Mus musculus Coilin (Coil) [Q5SU73]

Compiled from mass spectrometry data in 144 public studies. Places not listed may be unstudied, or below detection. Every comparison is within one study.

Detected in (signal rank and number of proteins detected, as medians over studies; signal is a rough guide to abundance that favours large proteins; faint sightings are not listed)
- forebrain excitatory neurons — rank 1200 of 4700 (1 study)
- pluripotent stem cells — rank 1800 of 7000 (1 study)
- gastruloids — rank 1700 of 5000 (1 study)
- Neuro-2a cells — rank 2000 of 6900 (3 studies, 1900 to 2600)
- neural stem cells — rank 2100 of 6000 (2 studies, 1800 to 2300)
- embryonic stem cells — rank 2000 of 5100 (22 studies, middle half 1600 to 2200)
- neocortex — rank 2400 of 5100 (1 study)
- mini-oocytes — rank 2700 of 6000 (1 study)
- CGR8 cells — rank 2700 of 6000 (1 study)
- embryo head — rank 3100 of 7400 (1 study)
- Th17 cells — rank 2800 of 6000 (1 study)
- neural progenitor cells — rank 3000 of 6300 (1 study)
- immortalized bone marrow-derived macrophages — rank 3000 of 6300 (1 study)
- J774A.1 cells — rank 2900 of 5900 (1 study)
- fibroblasts — rank 2700 of 4800 (1 study)
- somites — rank 3300 of 7500 (1 study)
- anterior presomitic mesoderm — rank 3400 of 7500 (1 study)
- T cells — rank 3000 of 5700 (2 studies, 2200 to 3800)
- MH22a cells — rank 3200 of 6300 (1 study)
- RAW264.7 cells — rank 3200 of 6200 (1 study)
- spermatogonia — rank 3100 of 5900 (2 studies, 2800 to 3500)
- dentate gyrus granule cell layer — rank 2500 of 3700 (1 study)
- primary neurons — rank 4000 of 9200 (1 study)
- embryonic fibroblasts — rank 3500 of 6900 (9 studies, middle half 3200 to 5700)
- posterior presomitic mesoderm — rank 3600 of 7400 (1 study)
- NIH-3T3 cells — rank 3400 of 6800 (2 studies, 2400 to 4500)
- embryo — rank 3200 of 5700 (1 study)
- spermatocytes — rank 3600 of 7000 (1 study)
- striatum — rank 4000 of 8800 (1 study)
- head — rank 3300 of 5800 (1 study)
- round spermatids — rank 3600 of 7000 (1 study)
- retina — rank 3300 of 5900 (2 studies, 2900 to 3700)
- cortical neurons — rank 3200 of 5500 (5 studies, 2900 to 3400)
- blood progenitor cells — rank 4000 of 8300 (1 study)
- B cells — rank 3900 of 7500 (1 study)
- cerebellum — rank 3700 of 6700 (4 studies, 3200 to 3900)
- retinal progenitor cells — rank 3100 of 4700 (1 study)
- brain — rank 3500 of 6000 (8 studies, middle half 2500 to 4100)
- CD8+ T cells — rank 3800 of 6800 (6 studies, 2900 to 4300)
- Hepa 1-6 cells — rank 3100 of 4500 (1 study)
- γδT17 cells — rank 3700 of 6100 (1 study)
- activated B cells — rank 4200 of 7800 (2 studies, 3700 to 4600)
- LLC cells — rank 3500 of 5500 (1 study)
- cytotoxic T cells — rank 3900 of 6700 (4 studies, 3800 to 4000)
- C2C12 cells — rank 4100 of 7200 (1 study)
- B16-F10 cells — rank 4100 of 7400 (1 study)
- thymus — rank 4300 of 7900 (2 studies, 3800 to 4800)
- Th2 cells — rank 4200 of 7200 (1 study)
- cerebral cortex — rank 4300 of 7500 (2 studies, 3600 to 5000)
- IMG microglial cells — rank 4400 of 7700 (2 studies, 4200 to 4700)
- BMA3.1A7 cells — rank 3800 of 5500 (1 study)
- liver — rank 4100 of 6400 (5 studies, 2900 to 5800)
- testis — rank 4600 of 7800 (2 studies, 3900 to 5200)
- cardiac outflow tract — rank 4100 of 6200 (1 study)
- microglia — rank 4400 of 7000 (1 study)
- hippocampal neurons — rank 4600 of 7300 (2 studies)
- CD4+ T cells — rank 4600 of 7100 (3 studies, 4200 to 5300)
- hepatoma cells — rank 5000 of 8600 (1 study)
- ML-1 cells — rank 4600 of 7000 (1 study)
- muscle stem cells — rank 4500 of 6900 (1 study)
- spinal cord stem cell cultures — rank 4800 of 7700 (1 study)
- thalamus — rank 5500 of 8800 (1 study)
- MIN6 cells — rank 5600 of 8300 (1 study)

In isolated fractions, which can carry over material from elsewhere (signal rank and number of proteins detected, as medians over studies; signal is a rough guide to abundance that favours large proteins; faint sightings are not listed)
- pluripotent stem cells, chromatin — rank 400 of 5600 (1 study)
- embryonic stem cells, nucleus — rank 530 of 6700 (1 study)
- forebrain excitatory neurons, nucleus — rank 380 of 2100 (1 study)
- pachytene/diplotene/diakinesis spermatocytes, chromatin — rank 570 of 2000 (1 study)
- embryonic stem cells, nuclear extract — rank 790 of 3800 (1 study)
- embryonic stem cells, chromatin — rank 810 of 3500 (5 studies, 110 to 870)
- early differentiated embryonic stem cells, chromatin — rank 890 of 4200 (1 study)

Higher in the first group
- 8-cell embryo vs 4-cell embryo, in mouse oocytes and preimplantation embryos: quantified only in 8-cell (n=3)
- LPS + IL-4 stimulation vs naive, in primary B cells from mouse lymph nodes, activated in culture: 5.5× (n=3)
- activated vs naive, in primary B cells from mouse lymph nodes: 2.1× (n=3)
- anti-CD40 + IL-4 (40 h) vs naive, in B cells purified from lymph nodes of adult C57BL/6 mice: 1.7× (n=3)
- anti-IgM + anti-CD40 (40 h) vs naive, in B cells purified from lymph nodes of adult C57BL/6 mice: 1.5× (n=3)
- anti-IgM + anti-CD40 + IL-4 (40 h) vs naive, in B cells purified from lymph nodes of adult C57BL/6 mice: 1.7× (n=3)
- anti-IgM + IL-4 (40 h) vs naive, in B cells purified from lymph nodes of adult C57BL/6 mice: 1.8× (n=3)
- XO vs XX wild type, in female 1.8 XX mouse embryonic stem cells: 2.4× (n=6)
- Klhl13 and Dusp9 heterozygous deletion vs XX wild type, in female 1.8 XX mouse embryonic stem cells: 1.7× (n=6)
- NPLC0393 vs no NPLC0393, both with CCl4, in liver of male C57BL/6 mice: 1.4× (n=3)
- GCN2iB vs DMSO, in normal arginine medium, in mouse MBEC4 brain microvascular endothelial cells: 1.5× (n=3)
- Ndufs4 knockout vs non-targeting control, in allograft tumors of mouse melanoma cells grown in C57BL/6 mice: 1.5× (n=4)
- postnatal day 5 vs day 2, in oocytes isolated from mouse ovaries: 1.7× (n=6)

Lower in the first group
- rapamycin vs no rapamycin, both with anti-IgM + anti-CD40 + IL-4, in primary B cells from mouse lymph nodes, activated in culture: 1.8× (n=3)
- Compound 27 Elovl1 inhibitor (5 days) vs vehicle, in cytoplasmic fraction of bone marrow cells from INR leukemic mice co-cultured with bone marrow endothelial cells: 1.8× (n=3)
- 4 weeks vs 1 week of age, in brain of C57BL/6J mice: 2× (n=9)
- serum/LIF steady state vs 2iL ground state, in mouse E14Tg2a embryonic stem cells: 1.6× (n=3)
- Ctu1 knockout vs control, both with 50 nM rapamycin, in mouse EPP2 pancreatic cancer cells with doxycycline-induced Cas9: 1.5× (n=5)
- Elp3 knockout vs control, both with 50 nM rapamycin, in mouse EPP2 pancreatic cancer cells with doxycycline-induced Cas9: 1.6× (n=5)
- 50 nM rapamycin (40 h) vs DMSO in Ctu1 knockout cells, in mouse EPP2 pancreatic cancer cells with doxycycline-induced Cas9: 1.9× (n=5)
- 50 nM rapamycin (40 h) vs DMSO in Elp3 knockout cells, in mouse EPP2 pancreatic cancer cells with doxycycline-induced Cas9: 1.7× (n=5)
- 4 weeks vs 1 week of age, in kidney of C57BL/6J mice: 1.7× (n=10)
- high-fat diet with ethanol in drinking water vs untreated, in peptidisc membrane protein library from liver of mice: 1.8× (n=3)
- with gut microbiota vs germ-free, both fed high oleic safflower oil diet, in liver of mice: 1.6× (n=5)
- valinomycin vs vehicle, in mouse NIH-3T3 fibroblasts: 1.8× (n=3)
- postnatal day 15 vs day 10, in oocytes isolated from mouse ovaries: 2.5× (n=6)
- 24 h 2D culture of primary hepatocytes vs whole liver, in primary hepatocytes isolated from liver of adult male C57BL/6NTac mice and 2D-cultured vs liver of adult male C57BL/6NTac mice: 14× (n=8)
- round spermatids vs late diplotene spermatocytes, in sorted male germ cells from mouse testis: 1.7× (n=3)

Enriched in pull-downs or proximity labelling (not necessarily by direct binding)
- EdU pulse-chase (2 h) vs DMSO control with 2 h chase, in streptavidin pull-downs of EdU-labelled DNA-bound proteins from murine polyomavirus-infected C57 mouse embryonic fibroblasts: quantified only in Chase EdU (n=5)
- Mta3-FLAG pull-down vs untagged control pull-down, in anti-FLAG pull-downs from nuclear extracts of mouse E14 embryonic stem cells: quantified only in Mta3 bait (n=3, technical repeats)
- SPIC-GFP pull-down vs wild-type control pull-down, 2i inhibitors and LIF for 3 days, in anti-GFP pull-downs from nuclear extracts of mouse E14 embryonic stem cells: 2.5× (n=3)
- POLE3-TurboID pull-down vs control, in streptavidin pull-downs of biotinylated proteins from S-phase synchronized mouse NIH3T3 cells: quantified only in POLE3 (n=2)
- Biotin-pd7SK pull-down vs scrambled Biotin-scr control, in streptavidin pull-downs with biotinylated RNA oligonucleotides from lysate of mouse NSC-34 cells: 3.2× (n=3)

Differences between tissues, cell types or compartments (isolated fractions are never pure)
- oligodendrocyte nuclei vs neuronal nuclei, in Mus musculus nucleus: 5.4× lower (n=4)
- lung vs liver, in Mus musculus membranes: 2.2× lower (n=3)

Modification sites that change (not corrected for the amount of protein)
- S146 phosphorylation (Q5SU73): Ybx1 shRNA knockdown vs non-targeting shRNA, in mouse Ba/F3 pro-B cells expressing JAK2 V617F: 3.7× higher (n=4)
- S146 phosphorylation (Q5SU73): Fgfr2 lacking exon 18 overexpression vs GFP, in mouse NMuMG mammary epithelial cells stably expressing the indicated construct: 1.6× lower (n=4)
- S233+S234 phosphorylation (Q5SU73): TrkC D240A;D242A knock-in vs wild type, in cortex of 4-6 week-old mice: 1.4× lower (n=4)
- T122 phosphorylation (Q5SU73): JAK2 V617F vs wild-type JAK2, both untreated, in mouse Ba/F3 pro-B cells expressing JAK2: 2.2× lower (n=4)
- T122 phosphorylation (Q5SU73): ruxolitinib and EPO vs EPO alone, wild-type JAK2, in mouse Ba/F3 pro-B cells expressing JAK2: 2.1× lower (n=4)
- T207 phosphorylation (Q5SU73): 4OHT induction of cRAF-ErT2 (2 h) vs non-induced, both with DMSO, in Erk1-knockout, Erk2-null mouse embryonic stem cells expressing analogue-sensitive Erk2 Q103A and inducible cRAF-ErT2: 1.5× higher (n=3)